Bos taurus RHPN2 (Rhophilin-2)

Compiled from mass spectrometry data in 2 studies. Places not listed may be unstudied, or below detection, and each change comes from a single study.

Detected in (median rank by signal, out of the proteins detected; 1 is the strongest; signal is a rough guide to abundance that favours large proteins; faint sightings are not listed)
• MDBK cells (Bos taurus with Caprine alphaherpesvirus 1) | no. 1100 of 3100 (1 study)
• MDBK cells | no. 1200 of 3100 (1 study)

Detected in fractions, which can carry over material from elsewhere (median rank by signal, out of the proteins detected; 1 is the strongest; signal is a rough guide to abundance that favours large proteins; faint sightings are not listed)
• uterine fluid, extracellular vesicles | no. 500 of 2100 (1 study)